Xenopus tropicalis immt – MICOS complex subunit MIC60

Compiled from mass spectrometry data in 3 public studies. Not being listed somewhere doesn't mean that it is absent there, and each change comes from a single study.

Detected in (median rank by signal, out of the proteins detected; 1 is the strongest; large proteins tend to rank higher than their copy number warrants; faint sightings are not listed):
- embryo — #190 of 1900 (1 study)
- stratum corneum — #140 of 290 (1 study)
- toe tip — #730 of 2300 (1 study)
- toe tip with claw — #750 of 2100 (1 study)
- back skin — #980 of 2100 (1 study)

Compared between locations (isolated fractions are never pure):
- clawless outer toe tips vs back skin, in Xenopus tropicalis: 1.9× higher (n=3)